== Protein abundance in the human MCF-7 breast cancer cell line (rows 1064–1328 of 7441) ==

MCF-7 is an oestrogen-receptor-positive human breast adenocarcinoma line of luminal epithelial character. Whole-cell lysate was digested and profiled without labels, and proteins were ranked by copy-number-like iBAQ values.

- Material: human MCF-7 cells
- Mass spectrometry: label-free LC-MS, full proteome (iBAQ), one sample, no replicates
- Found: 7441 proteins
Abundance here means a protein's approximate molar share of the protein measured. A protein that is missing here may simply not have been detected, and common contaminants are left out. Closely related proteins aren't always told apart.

1064. PSMA2 — 150 ppm
1065. SGTA — 150 ppm
1066. PPAT — 150 ppm
1067. PSMF1 — 150 ppm
1068. UBE2H — 150 ppm
1069. TXNDC12 — 150 ppm
1070. CTBP2 — 150 ppm
1071. TCERG1 — 150 ppm
1072. ADRM1 — 150 ppm
1073. CAT — 150 ppm
1074. VPS35 — 150 ppm
1075. CMBL — 150 ppm
1076. NOLC1 — 150 ppm
1077. POLR1C — 150 ppm
1078. CSRP1 — 150 ppm
1079. TOMM70 — 150 ppm
1080. CIAPIN1 — 150 ppm
1081. MRPL11 — 150 ppm
1082. SMC2 — 150 ppm
1083. SEPTIN11 — 150 ppm
1084. PSMG3 — 150 ppm
1085. PGM2 — 150 ppm
1086. RAD50 — 150 ppm
1087. COPS5 — 150 ppm
1088. PDLIM1 — 150 ppm
1089. ARFIP2 — 150 ppm
1090. ABCF2 — 150 ppm
1091. DRG1 — 150 ppm
1092. MT-ATP8 — 150 ppm
1093. PCYT1A — 150 ppm
1094. KDM1A — 150 ppm
1095. SURF4 — 150 ppm
1096. SMARCA5 — 150 ppm
1097. EIF4H — 150 ppm
1098. NIT2 — 150 ppm
1099. DSP — 150 ppm
1100. EIF3D — 150 ppm
1101. TRMT112 — 150 ppm
1102. BZW2 — 150 ppm
1103. GAA — 150 ppm
1104. DDX42 — 150 ppm
1105. SPTAN1 — 150 ppm
1106. WDR77 — 150 ppm
1107. VPS4B — 150 ppm
1108. RCOR1 — 150 ppm
1109. SMC4 — 150 ppm
1110. TIMM50 — 150 ppm
1111. LYPLA1 — 150 ppm
1112. COPG1 — 150 ppm
1113. PPP3CA — 150 ppm
1114. AP3S1 — 150 ppm
1115. SLC1A5 — 150 ppm
1116. HM13 — 150 ppm
1117. SPAG7 — 150 ppm
1118. PMPCB — 150 ppm
1119. SNRNP200 — 150 ppm
1120. IVD — 150 ppm
1121. PITPNB — 150 ppm
1122. CYFIP1 — 140 ppm
1123. CDH1 — 140 ppm
1124. NR2C2AP — 140 ppm
1125. TTLL12 — 140 ppm
1126. PPP1CB — 140 ppm
1127. MYG1 — 140 ppm
1128. TNPO1 — 140 ppm
1129. EIF4EBP2 — 140 ppm
1130. GNPDA1 — 140 ppm
1131. EIF3H — 140 ppm
1132. CMPK1 — 140 ppm
1133. USO1 — 140 ppm
1134. SRP54 — 140 ppm
1135. XPO5 — 140 ppm
1136. MRPL15 — 140 ppm
1137. NMT1 — 140 ppm
1138. TTC1 — 140 ppm
1139. GPD2 — 140 ppm
1140. ESYT2 — 140 ppm
1141. AK4 — 140 ppm
1142. PAPOLA — 140 ppm
1143. HP1BP3 — 140 ppm
1144. PRXL2A — 140 ppm
1145. RAB5B — 140 ppm
1146. BPNT1 — 140 ppm
1147. VPS4A — 140 ppm
1148. FXR1 — 140 ppm
1149. MRPL20 — 140 ppm
1150. ERGIC3 — 140 ppm
1151. GCDH — 140 ppm
1152. XRCC1 — 140 ppm
1153. GPD1L — 140 ppm
1154. BPHL — 140 ppm
1155. NAA15 — 140 ppm
1156. CRYZ — 140 ppm
1157. PPP1R8 — 140 ppm
1158. RBM3 — 140 ppm
1159. JAGN1 — 140 ppm
1160. MRPL16 — 140 ppm
1161. CNDP2 — 140 ppm
1162. CTPS1 — 140 ppm
1163. PPP2R5E — 140 ppm
1164. SNX6 — 140 ppm
1165. PCMT1 — 140 ppm
1166. SNW1 — 130 ppm
1167. TM9SF3 — 130 ppm
1168. HEBP1 — 130 ppm
1169. DDX19A — 130 ppm
1170. HINT2 — 130 ppm
1171. SEPHS1 — 130 ppm
1172. ADK — 130 ppm
1173. NUP62 — 130 ppm
1174. CYRIB — 130 ppm
1175. EIF5 — 130 ppm
1176. PEF1 — 130 ppm
1177. LYRM7 — 130 ppm
1178. G3BP2 — 130 ppm
1179. PPM1A — 130 ppm
1180. LACTB2 — 130 ppm
1181. NOP2 — 130 ppm
1182. PPP6C — 130 ppm
1183. EPCAM — 130 ppm
1184. ENO2 — 130 ppm
1185. MMGT1 — 130 ppm
1186. AFG3L2 — 130 ppm
1187. MYBBP1A — 130 ppm
1188. BZW1 — 130 ppm
1189. PLS3 — 130 ppm
1190. CALU — 130 ppm
1191. RAVER1 — 130 ppm
1192. SNRNP40 — 130 ppm
1193. PDHA1 — 130 ppm
1194. SEC23B — 130 ppm
1195. IMPDH1 — 130 ppm
1196. EHD1 — 130 ppm
1197. ABHD14B — 130 ppm
1198. NRAS — 130 ppm
1199. TIMM8A — 130 ppm
1200. PPP2R5D — 130 ppm
1201. DNM2 — 130 ppm
1202. CHMP3 — 130 ppm
1203. HMOX2 — 130 ppm
1204. PNPT1 — 130 ppm
1205. TSR1 — 130 ppm
1206. DNAJC8 — 130 ppm
1207. CNPY2 — 130 ppm
1208. PPP2R2A — 130 ppm
1209. ACADM — 130 ppm
1210. ATP6V1B2 — 130 ppm
1211. DLAT — 130 ppm
1212. ENOPH1 — 130 ppm
1213. TUBB6 — 130 ppm
1214. SUGT1 — 130 ppm
1215. U2SURP — 130 ppm
1216. HMGCL — 130 ppm
1217. ACTR1A — 130 ppm
1218. TBL1XR1 — 130 ppm
1219. MYO1B — 130 ppm
1220. RMDN1 — 130 ppm
1221. COTL1 — 130 ppm
1222. OGDH — 130 ppm
1223. CLTA — 130 ppm
1224. RUFY1 — 130 ppm
1225. SHMT1 — 130 ppm
1226. PRKACA — 130 ppm
1227. MRTO4 — 130 ppm
1228. TFAM — 130 ppm
1229. DNAJC9 — 130 ppm
1230. PSMD9 — 130 ppm
1231. PPP1R2/PPP1R2B — 130 ppm
1232. GRHPR — 130 ppm
1233. WDR5 — 130 ppm
1234. CWC15 — 130 ppm
1235. AK3 — 120 ppm
1236. ACADVL — 120 ppm
1237. PYCARD — 120 ppm
1238. HNRNPH3 — 120 ppm
1239. SGPL1 — 120 ppm
1240. UFC1 — 120 ppm
1241. LANCL1 — 120 ppm
1242. PREX1 — 120 ppm
1243. LYSMD2 — 120 ppm
1244. CBX5 — 120 ppm
1245. STAT1 — 120 ppm
1246. SMC1A — 120 ppm
1247. EIF4G2 — 120 ppm
1248. APEH — 120 ppm
1249. PIN4 — 120 ppm
1250. TCOF1 — 120 ppm
1251. DBN1 — 120 ppm
1252. C8orf33 — 120 ppm
1253. SUCLA2 — 120 ppm
1254. F11R — 120 ppm
1255. HMGN2 — 120 ppm
1256. ENSA — 120 ppm
1257. CZIB — 120 ppm
1258. CHMP5 — 120 ppm
1259. PACSIN2 — 120 ppm
1260. LYPLAL1 — 120 ppm
1261. BAX — 120 ppm
1262. KPNA1 — 120 ppm
1263. PRKRA — 120 ppm
1264. UCHL3 — 120 ppm
1265. OPA1 — 120 ppm
1266. AHCYL1 — 120 ppm
1267. TMED4 — 120 ppm
1268. PTPN6 — 120 ppm
1269. TMED1 — 120 ppm
1270. UGGT1 — 120 ppm
1271. DNAJC19 — 120 ppm
1272. USP10 — 120 ppm
1273. PTP4A2 — 120 ppm
1274. CHCHD1 — 120 ppm
1275. XRN2 — 120 ppm
1276. UBE2T — 120 ppm
1277. BROX — 120 ppm
1278. NDUFS6 — 120 ppm
1279. PSMG2 — 120 ppm
1280. ITGA2 — 120 ppm
1281. KDELR2 — 120 ppm
1282. EIF2AK2 — 120 ppm
1283. EBP — 120 ppm
1284. CTNNB1 — 120 ppm
1285. COPE — 120 ppm
1286. THOC3 — 120 ppm
1287. COPS7A — 120 ppm
1288. AP1M1 — 120 ppm
1289. HMBS — 120 ppm
1290. NSDHL — 120 ppm
1291. POLE3 — 120 ppm
1292. MBNL1 — 120 ppm
1293. NAP1L1 — 120 ppm
1294. CUL1 — 120 ppm
1295. GFRA1 — 120 ppm
1296. SYAP1 — 120 ppm
1297. AP1M2 — 120 ppm
1298. ARL6IP5 — 120 ppm
1299. VPS29 — 120 ppm
1300. PACSIN3 — 120 ppm
1301. MRPL17 — 120 ppm
1302. CLINT1 — 120 ppm
1303. L2HGDH — 120 ppm
1304. UFD1 — 120 ppm
1305. OARD1 — 120 ppm
1306. EIF3M — 120 ppm
1307. ASF1B — 120 ppm
1308. NAT10 — 120 ppm
1309. STAU1 — 120 ppm
1310. MAGED2 — 120 ppm
1311. ARL8B — 120 ppm
1312. RFC5 — 120 ppm
1313. ADSS2 — 120 ppm
1314. TUSC3 — 110 ppm
1315. CSNK2A2 — 110 ppm
1316. TPR — 110 ppm
1317. LARP1 — 110 ppm
1318. NELFA — 110 ppm
1319. STT3A — 110 ppm
1320. GSN — 110 ppm
1321. KYNU — 110 ppm
1322. POLR1E — 110 ppm
1323. ARF6 — 110 ppm
1324. SAR1A — 110 ppm
1325. MORC3 — 110 ppm
1326. DNAAF5 — 110 ppm
1327. ABRAXAS2 — 110 ppm
1328. MGMT — 110 ppm